Title: Macaca mulatta CTSB – Cathepsin B

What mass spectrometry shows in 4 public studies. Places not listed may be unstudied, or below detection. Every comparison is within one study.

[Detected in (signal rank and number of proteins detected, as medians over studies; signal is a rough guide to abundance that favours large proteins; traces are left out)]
* seminal plasma; rank 46 of 1600 (1 study)
* cerebrospinal fluid; rank 130 of 750 (1 study)
* primary visual cortex; rank 520 of 1200 (1 study)
* entorhinal cortex; rank 590 of 1300 (1 study)
* dorsolateral prefrontal cortex; rank 720 of 1100 (1 study)

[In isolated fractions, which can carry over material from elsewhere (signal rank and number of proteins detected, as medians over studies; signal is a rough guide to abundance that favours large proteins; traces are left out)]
* amniotic fluid, depleted of abundant proteins; rank 84 of 1300 (1 study)

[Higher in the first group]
* gestation day 110 vs day 85 [albumin-depleted amniotic fluid from pregnant rhesus macaques]: 1.8× (n=7)
* gestation day 135 vs day 85 [albumin-depleted amniotic fluid from pregnant rhesus macaques]: 3.1× (n=7)
* gestation day 135 vs day 110 [albumin-depleted amniotic fluid from pregnant rhesus macaques]: 1.7× (n=7)